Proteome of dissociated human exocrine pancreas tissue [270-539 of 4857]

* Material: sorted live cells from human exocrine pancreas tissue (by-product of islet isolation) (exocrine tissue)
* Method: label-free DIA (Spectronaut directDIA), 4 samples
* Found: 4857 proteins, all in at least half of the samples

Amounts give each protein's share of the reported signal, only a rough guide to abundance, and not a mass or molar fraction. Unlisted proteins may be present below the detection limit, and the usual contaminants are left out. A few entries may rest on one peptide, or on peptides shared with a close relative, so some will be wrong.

* VCL Vinculin | 650 ppm
* SARS1 Serine--tRNA ligase, cytoplasmic | 650 ppm
* ACTR3 Actin-related protein 3 | 650 ppm
* ACADVL Very long-chain specific acyl-CoA dehydrogenase, mitochondrial | 650 ppm
* RPL28 Large ribosomal subunit protein eL28 | 650 ppm
* IDH1 Isocitrate dehydrogenase [NADP] cytoplasmic | 650 ppm
* HDLBP Vigilin | 650 ppm
* RAN GTP-binding nuclear protein Ran | 640 ppm
* NSF Vesicle-fusing ATPase | 640 ppm
* CRYZ Quinone oxidoreductase | 630 ppm
* XRCC6 X-ray repair cross-complementing protein 6 | 630 ppm
* YARS1 Tyrosine--tRNA ligase, cytoplasmic | 630 ppm
* COPG1 Coatomer subunit gamma-1 | 630 ppm
* MARCKS Myristoylated alanine-rich C-kinase substrate | 630 ppm
* AARS1 Alanine--tRNA ligase, cytoplasmic | 630 ppm
* HNRNPDL Heterogeneous nuclear ribonucleoprotein D-like | 630 ppm
* COPE Coatomer subunit epsilon | 630 ppm
* PAIP2B Polyadenylate-binding protein-interacting protein 2B | 620 ppm
* SRP68 Signal recognition particle subunit SRP68 | 620 ppm
* ATP1B1 Sodium/potassium-transporting ATPase subunit beta-1 | 620 ppm
* PA2G4 Proliferation-associated protein 2G4 | 610 ppm
* AIFM1 Apoptosis-inducing factor 1, mitochondrial | 610 ppm
* CCT8 T-complex protein 1 subunit theta | 610 ppm
* DNAJB11 DnaJ homolog subfamily B member 11 | 610 ppm
* MYCBP2 E3 ubiquitin-protein ligase MYCBP2 | 610 ppm
* COPB1 Coatomer subunit beta | 610 ppm
* FKBP2 Peptidyl-prolyl cis-trans isomerase FKBP2 | 610 ppm
* PGD 6-phosphogluconate dehydrogenase, decarboxylating | 610 ppm
* STIP1 Stress-induced-phosphoprotein 1 | 610 ppm
* TRIQK Triple QxxK/R motif-containing protein | 600 ppm
* PCBP1 Poly(rC)-binding protein 1 | 600 ppm
* RPL10 Large ribosomal subunit protein uL16 | 600 ppm
* COX5B Cytochrome c oxidase subunit 5B, mitochondrial | 590 ppm
* SYNGR2 Synaptogyrin-2 | 590 ppm
* PARP1 Poly [ADP-ribose] polymerase 1 | 590 ppm
* YWHAH 14-3-3 protein eta | 580 ppm
* ACADM Medium-chain specific acyl-CoA dehydrogenase, mitochondrial | 580 ppm
* SPTAN1 Spectrin alpha chain, non-erythrocytic 1 | 580 ppm
* HIBADH 3-hydroxyisobutyrate dehydrogenase, mitochondrial | 580 ppm
* FARSB Phenylalanine--tRNA ligase beta subunit | 570 ppm
* CD63 CD63 antigen | 570 ppm
* RPS4X Small ribosomal subunit protein eS4, X isoform | 570 ppm
* SUCLG2 Succinate--CoA ligase [GDP-forming] subunit beta, mitochondrial | 570 ppm
* CCT3 T-complex protein 1 subunit gamma | 570 ppm
* UBA1 Ubiquitin-like modifier-activating enzyme 1 | 560 ppm
* TMED10 Transmembrane emp24 domain-containing protein 10 | 560 ppm
* CS Citrate synthase, mitochondrial | 560 ppm
* CTNNA1 Catenin alpha-1 | 560 ppm
* UQCRC1 Cytochrome b-c1 complex subunit 1, mitochondrial | 560 ppm
* ALDH9A1 4-trimethylaminobutyraldehyde dehydrogenase | 550 ppm
* NAGK N-acetyl-D-glucosamine kinase | 550 ppm
* DSTN Destrin | 550 ppm
* ECH1 Delta(3,5)-Delta(2,4)-dienoyl-CoA isomerase, mitochondrial | 550 ppm
* ARL6IP5 PRA1 family protein 3 | 550 ppm
* PSAT1 Phosphoserine aminotransferase | 540 ppm
* EWSR1 RNA-binding protein EWS | 540 ppm
* ALDH2 Aldehyde dehydrogenase, mitochondrial | 540 ppm
* PDCD4 Programmed cell death protein 4 | 540 ppm
* IQGAP2 Ras GTPase-activating-like protein IQGAP2 | 540 ppm
* LASP1 LIM and SH3 domain protein 1 | 540 ppm
* RPL36 Large ribosomal subunit protein eL36 | 540 ppm
* DHX9 ATP-dependent RNA helicase A | 530 ppm
* SORBS1 Sorbin and SH3 domain-containing protein 1 | 530 ppm
* UGDH UDP-glucose 6-dehydrogenase | 530 ppm
* LRPPRC Leucine-rich PPR motif-containing protein, mitochondrial | 530 ppm
* RPS24 Small ribosomal subunit protein eS24 | 530 ppm
* CALU Calumenin | 530 ppm
* ACAA2 3-ketoacyl-CoA thiolase, mitochondrial | 520 ppm
* KHSRP Far upstream element-binding protein 2 | 520 ppm
* ALDH6A1 Methylmalonate-semialdehyde/malonate-semialdehyde dehydrogenase [acylating], mitochondrial | 520 ppm
* FKBP11 Peptidyl-prolyl cis-trans isomerase FKBP11 | 520 ppm
* SEC22B Vesicle-trafficking protein SEC22b | 520 ppm
* FXYD2 Sodium/potassium-transporting ATPase subunit gamma | 520 ppm
* RARS1 Arginine--tRNA ligase, cytoplasmic | 520 ppm
* PPA1 Inorganic pyrophosphatase | 520 ppm
* ARCN1 Coatomer subunit delta | 520 ppm
* GLUD1 Glutamate dehydrogenase 1, mitochondrial | 520 ppm
* AHNAK Neuroblast differentiation-associated protein AHNAK | 520 ppm
* TTC29 Tetratricopeptide repeat protein 29 | 520 ppm
* DDX1 ATP-dependent RNA helicase DDX1 | 520 ppm
* H1-2 Histone H1.2 | 510 ppm
* CCT6A T-complex protein 1 subunit zeta | 510 ppm
* TMED7 Transmembrane emp24 domain-containing protein 7 | 510 ppm
* GFUS GDP-L-fucose synthase | 510 ppm
* EZR Ezrin | 500 ppm
* TBL2 Transducin beta-like protein 2 | 500 ppm
* NOP58 Nucleolar protein 58 | 500 ppm
* ERP29 Endoplasmic reticulum resident protein 29 | 500 ppm
* CPA5 Carboxypeptidase A5 | 500 ppm
* MYDGF Myeloid-derived growth factor | 500 ppm
* RPL13A Large ribosomal subunit protein uL13 | 500 ppm
* SELENBP1 Methanethiol oxidase | 500 ppm
* SURF4 Surfeit locus protein 4 | 490 ppm
* NIBAN1 Protein Niban 1 | 490 ppm
* RNPEP Aminopeptidase B | 490 ppm
* LDHA L-lactate dehydrogenase A chain | 490 ppm
* CMPK1 UMP-CMP kinase | 490 ppm
* APEX1 DNA repair nuclease/redox regulator APEX1 | 490 ppm
* PSMA3 Proteasome subunit alpha type-3 | 490 ppm
* PPARD Peroxisome proliferator-activated receptor delta | 490 ppm
* UQCRC2 Cytochrome b-c1 complex subunit 2, mitochondrial | 490 ppm
* FLNB Filamin-B | 490 ppm
* ATP2A2 Sarcoplasmic/endoplasmic reticulum calcium ATPase 2 | 480 ppm
* PACSIN2 Protein kinase C and casein kinase substrate in neurons protein 2 | 480 ppm
* COX4I1 Cytochrome c oxidase subunit 4 isoform 1, mitochondrial | 480 ppm
* TMEM205 Transmembrane protein 205 | 480 ppm
* COX17 Cytochrome c oxidase copper chaperone | 480 ppm
* BCAP31 B-cell receptor-associated protein 31 | 480 ppm
* RPL9 Large ribosomal subunit protein uL6 | 480 ppm
* SDHB Succinate dehydrogenase [ubiquinone] iron-sulfur subunit, mitochondrial | 480 ppm
* USO1 General vesicular transport factor p115 | 480 ppm
* COMTD1 Catechol O-methyltransferase domain-containing protein 1 | 480 ppm
* COPB2 Coatomer subunit beta' | 470 ppm
* ATP5ME ATP synthase F(0) complex subunit e, mitochondrial | 470 ppm
* TPM1 Tropomyosin alpha-1 chain | 470 ppm
* SPCS2 Signal peptidase complex subunit 2 | 470 ppm
* RAB5C Ras-related protein Rab-5C | 470 ppm
* SERBP1 SERPINE1 mRNA-binding protein 1 | 470 ppm
* ENO2 Gamma-enolase | 460 ppm
* OLA1 Obg-like ATPase 1 | 460 ppm
* RPL35 Large ribosomal subunit protein uL29 | 460 ppm
* MAOA Amine oxidase [flavin-containing] A | 460 ppm
* NUTF2 Nuclear transport factor 2 | 460 ppm
* LMNB2 Lamin-B2 | 460 ppm
* PCBP2 Poly(rC)-binding protein 2 | 460 ppm
* CNTNAP4 Contactin-associated protein-like 4 | 460 ppm
* FBL rRNA 2'-O-methyltransferase fibrillarin | 460 ppm
* HSP90AB1 Heat shock protein HSP 90-beta | 460 ppm
* PRDX1 Peroxiredoxin-1 | 460 ppm
* FBP1 Fructose-1,6-bisphosphatase 1 | 460 ppm
* MAT2A S-adenosylmethionine synthase isoform type-2 | 460 ppm
* PARPBP PCNA-interacting partner | 450 ppm
* COPZ1 Coatomer subunit zeta-1 | 450 ppm
* RAB1A Ras-related protein Rab-1A | 450 ppm
* PDAP1 28 kDa heat- and acid-stable phosphoprotein | 450 ppm
* IQGAP1 Ras GTPase-activating-like protein IQGAP1 | 450 ppm
* ATP5MK ATP synthase F(0) complex subunit k, mitochondrial | 450 ppm
* FNDC3A Fibronectin type-III domain-containing protein 3A | 440 ppm
* HSD17B12 Very-long-chain 3-oxoacyl-CoA reductase | 440 ppm
* KARS1 Lysine--tRNA ligase | 440 ppm
* TAGLN2 Transgelin-2 | 440 ppm
* EHD4 EH domain-containing protein 4 | 440 ppm
* ATP5PO ATP synthase peripheral stalk subunit OSCP, mitochondrial | 440 ppm
* NDUFS1 NADH-ubiquinone oxidoreductase 75 kDa subunit, mitochondrial | 440 ppm
* IMPA2 Inositol monophosphatase 2 | 440 ppm
* PABPC4 Polyadenylate-binding protein 4 | 440 ppm
* SRP14 Signal recognition particle 14 kDa protein | 440 ppm
* ERO1A ERO1-like protein alpha | 440 ppm
* SEC11A Signal peptidase complex catalytic subunit SEC11A | 430 ppm
* OLFM4 Olfactomedin-4 | 430 ppm
* PMM2 Phosphomannomutase 2 | 430 ppm
* CNPY2 Protein canopy homolog 2 | 430 ppm
* ANP32A Acidic leucine-rich nuclear phosphoprotein 32 family member A | 430 ppm
* UFC1 Ubiquitin-fold modifier-conjugating enzyme 1 | 430 ppm
* MVP Major vault protein | 430 ppm
* ALDH3A2 Aldehyde dehydrogenase family 3 member A2 | 420 ppm
* DYNC1H1 Cytoplasmic dynein 1 heavy chain 1 | 420 ppm
* PNLIPRP1 Inactive pancreatic lipase-related protein 1 | 420 ppm
* ESD S-formylglutathione hydrolase | 420 ppm
* CLTA Clathrin light chain A | 420 ppm
* ETFA Electron transfer flavoprotein subunit alpha, mitochondrial | 420 ppm
* EIF4G1 Eukaryotic translation initiation factor 4 gamma 1 | 420 ppm
* HADH Hydroxyacyl-coenzyme A dehydrogenase, mitochondrial | 420 ppm
* LAMP2 Lysosome-associated membrane glycoprotein 2 | 420 ppm
* TMED5 Transmembrane emp24 domain-containing protein 5 | 420 ppm
* NARS1 Asparagine--tRNA ligase, cytoplasmic | 410 ppm
* MESD LRP chaperone MESD | 410 ppm
* HMGN4 High mobility group nucleosome-binding domain-containing protein 4 | 410 ppm
* UFL1 E3 UFM1-protein ligase 1 | 410 ppm
* DDRGK1 DDRGK domain-containing protein 1 | 410 ppm
* FKBP5 Peptidyl-prolyl cis-trans isomerase FKBP5 | 410 ppm
* CISD2 CDGSH iron-sulfur domain-containing protein 2 | 410 ppm
* YWHAG 14-3-3 protein gamma | 400 ppm
* CCT4 T-complex protein 1 subunit delta | 400 ppm
* SEC11C Signal peptidase complex catalytic subunit SEC11C | 400 ppm
* AK3 GTP:AMP phosphotransferase AK3, mitochondrial | 400 ppm
* TMX1 Thioredoxin-related transmembrane protein 1 | 400 ppm
* STT3B Dolichyl-diphosphooligosaccharide--protein glycosyltransferase subunit STT3B | 400 ppm
* CELA2B Chymotrypsin-like elastase family member 2B | 400 ppm
* CARS1 Cysteine--tRNA ligase, cytoplasmic | 400 ppm
* S100A9 Protein S100-A9 | 400 ppm
* DPM3 Dolichol-phosphate mannosyltransferase subunit 3 | 400 ppm
* MAN2C1 Alpha-mannosidase 2C1 | 390 ppm
* HSP90AA1 Heat shock protein HSP 90-alpha | 390 ppm
* CAPZB F-actin-capping protein subunit beta | 390 ppm
* HNRNPR Heterogeneous nuclear ribonucleoprotein R | 390 ppm
* CUZD1 CUB and zona pellucida-like domain-containing protein 1 | 390 ppm
* EPRS1 Bifunctional glutamate/proline--tRNA ligase | 390 ppm
* MTHFD1 C-1-tetrahydrofolate synthase, cytoplasmic | 390 ppm
* TFAM Transcription factor A, mitochondrial | 390 ppm
* EIF2S2 Eukaryotic translation initiation factor 2 subunit 2 | 390 ppm
* SEC31A Protein transport protein Sec31A | 390 ppm
* TBC1D15 TBC1 domain family member 15 | 390 ppm
* CAPNS1 Calpain small subunit 1 | 390 ppm
* FKBP3 Peptidyl-prolyl cis-trans isomerase FKBP3 | 390 ppm
* ARPC3 Actin-related protein 2/3 complex subunit 3 | 390 ppm
* EIF4A1 Eukaryotic initiation factor 4A-I | 390 ppm
* HNRNPUL2 Heterogeneous nuclear ribonucleoprotein U-like protein 2 | 390 ppm
* TCOF1 Treacle protein | 390 ppm
* PRKDC DNA-dependent protein kinase catalytic subunit | 380 ppm
* UGGT1 UDP-glucose:glycoprotein glucosyltransferase 1 | 380 ppm
* IMMT MICOS complex subunit MIC60 | 380 ppm
* UFM1 Ubiquitin-fold modifier 1 | 380 ppm
* FH Fumarate hydratase, mitochondrial | 380 ppm
* NIBAN2 Protein Niban 2 | 380 ppm
* NDUFV1 NADH dehydrogenase [ubiquinone] flavoprotein 1, mitochondrial | 380 ppm
* COX6C Cytochrome c oxidase subunit 6C | 380 ppm
* MTDH Protein LYRIC | 380 ppm
* HDGF Hepatoma-derived growth factor | 380 ppm
* ALDH7A1 Alpha-aminoadipic semialdehyde dehydrogenase | 380 ppm
* UBE2V1 Ubiquitin-conjugating enzyme E2 variant 1 | 370 ppm
* CAND1 Cullin-associated NEDD8-dissociated protein 1 | 370 ppm
* HPRT1 Hypoxanthine-guanine phosphoribosyltransferase | 370 ppm
* MAL2 Protein MAL2 | 370 ppm
* SNRPD2 Small nuclear ribonucleoprotein Sm D2 | 370 ppm
* MACROH2A1 Core histone macro-H2A.1 | 370 ppm
* RPL35A Large ribosomal subunit protein eL33 | 370 ppm
* PLEC Plectin | 370 ppm
* XPNPEP1 Xaa-Pro aminopeptidase 1 | 370 ppm
* SLC25A4 ADP/ATP translocase 1 | 370 ppm
* PRKCSH Glucosidase 2 subunit beta | 370 ppm
* SPTBN1 Spectrin beta chain, non-erythrocytic 1 | 360 ppm
* SNRPD3 Small nuclear ribonucleoprotein Sm D3 | 360 ppm
* C1QBP Complement component 1 Q subcomponent-binding protein, mitochondrial | 360 ppm
* SORBS2 Sorbin and SH3 domain-containing protein 2 | 360 ppm
* ETFDH Electron transfer flavoprotein-ubiquinone oxidoreductase, mitochondrial | 360 ppm
* SKP1 S-phase kinase-associated protein 1 | 360 ppm
* AKR1A1 Aldo-keto reductase family 1 member A1 | 360 ppm
* SOAT1 Sterol O-acyltransferase 1 | 360 ppm
* PDCD6IP Programmed cell death 6-interacting protein | 360 ppm
* COX7C Cytochrome c oxidase subunit 7C, mitochondrial | 360 ppm
* HM13 Signal peptide peptidase | 360 ppm
* PGAM1 Phosphoglycerate mutase 1 | 360 ppm
* LRBA Lipopolysaccharide-responsive and beige-like anchor protein | 350 ppm
* SRP54 Signal recognition particle subunit SRP54 | 350 ppm
* GNMT Glycine N-methyltransferase | 350 ppm
* YBX1 Y-box-binding protein 1 | 350 ppm
* DAP Death-associated protein 1 | 350 ppm
* ATP5F1D ATP synthase F(1) complex subunit delta, mitochondrial | 350 ppm
* SLC25A20 Mitochondrial carnitine/acylcarnitine carrier protein | 350 ppm
* HNRNPF Heterogeneous nuclear ribonucleoprotein F | 350 ppm
* EFHD2 EF-hand domain-containing protein D2 | 350 ppm
* HNRNPH1 Heterogeneous nuclear ribonucleoprotein H | 350 ppm
* NDUFA2 NADH dehydrogenase [ubiquinone] 1 alpha subcomplex subunit 2 | 350 ppm
* LSM2 U6 snRNA-associated Sm-like protein LSm2 | 350 ppm
* DHRS7 Dehydrogenase/reductase SDR family member 7 | 350 ppm
* BANF1 Barrier-to-autointegration factor | 350 ppm
* SF3B1 Splicing factor 3B subunit 1 | 350 ppm
* RALY RNA-binding protein Raly | 350 ppm
* NONO Non-POU domain-containing octamer-binding protein | 350 ppm
* ANXA11 Annexin A11 | 350 ppm
* HSD17B10 3-hydroxyacyl-CoA dehydrogenase type-2 | 350 ppm
* DLD Dihydrolipoyl dehydrogenase, mitochondrial | 340 ppm
* MACROH2A2 Core histone macro-H2A.2 | 340 ppm
* YBX3 Y-box-binding protein 3 | 340 ppm
* MSN Moesin | 340 ppm
* GSN Gelsolin | 340 ppm
* TRIM28 Transcription intermediary factor 1-beta | 340 ppm
* DDX17 Probable ATP-dependent RNA helicase DDX17 | 340 ppm
* CMBL Carboxymethylenebutenolidase homolog | 340 ppm
* TSSK4 Testis-specific serine/threonine-protein kinase 4 | 340 ppm
* SF3B3 Splicing factor 3B subunit 3 | 340 ppm
* PDHB Pyruvate dehydrogenase E1 component subunit beta, mitochondrial | 340 ppm
* SEC23B Protein transport protein Sec23B | 340 ppm
* CRYAB Alpha-crystallin B chain | 340 ppm
* NDUFA10 NADH dehydrogenase [ubiquinone] 1 alpha subcomplex subunit 10, mitochondrial | 340 ppm
* HSD17B4 Peroxisomal multifunctional enzyme type 2 | 340 ppm
* OGDH 2-oxoglutarate dehydrogenase complex component E1 | 340 ppm
* ACLY ATP-citrate synthase | 330 ppm
* GMPPA Mannose-1-phosphate guanylyltransferase regulatory subunit alpha | 330 ppm